Daphnia magna APZ42_028940 (Lambda-crystallin)

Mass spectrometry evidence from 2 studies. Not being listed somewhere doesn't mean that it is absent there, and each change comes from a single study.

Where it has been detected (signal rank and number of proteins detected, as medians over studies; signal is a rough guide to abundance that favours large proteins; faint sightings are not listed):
- whole body	#490 of 4400 (1 study)
- gut	#560 of 5000 (1 study)
- whole organism	#580 of 2300 (1 study)